# ZMAT2 – Zinc finger matrin-type 2 in Bos taurus

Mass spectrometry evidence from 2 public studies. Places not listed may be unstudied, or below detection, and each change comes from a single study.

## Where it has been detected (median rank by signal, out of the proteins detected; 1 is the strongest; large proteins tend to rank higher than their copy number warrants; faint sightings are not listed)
- MDBK cells (Bos taurus with Caprine alphaherpesvirus 1); no. 2200 of 3100 (1 study)
- myoblasts; no. 3100 of 4800 (1 study)

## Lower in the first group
- conventional differentiation medium vs undifferentiated myoblasts in myoblast medium [primary bovine myoblast lines derived from skeletal muscle and expanded in culture]: 2× (n=2)